Trypanosoma cruzi Peroxin 19 (TCDM_00165) [V5BY33]

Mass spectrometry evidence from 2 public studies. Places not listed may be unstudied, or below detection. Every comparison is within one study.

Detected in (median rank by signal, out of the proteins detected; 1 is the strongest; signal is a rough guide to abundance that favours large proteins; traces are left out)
- cultured cells	rank 2100 of 3700 (1 study)

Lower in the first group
- metacyclic trypomastigotes vs epimastigotes — Trypanosoma cruzi Sylvio X10 metacyclic trypomastigotes purified from culture vs Trypanosoma cruzi Sylvio X10 epimastigotes from axenic culture — 3.2-fold (n=4)
- amastigotes vs epimastigotes — Trypanosoma cruzi Sylvio X10 amastigotes purified from infected H9-C2 cardiomyocyte cultures vs Trypanosoma cruzi Sylvio X10 epimastigotes from axenic culture — 2.8-fold (n=4)
- cell-derived trypomastigotes vs epimastigotes — Trypanosoma cruzi Sylvio X10 cell culture-derived trypomastigotes from infected H9-C2 cardiomyocyte cultures vs Trypanosoma cruzi Sylvio X10 epimastigotes from axenic culture — 2.1-fold (n=4)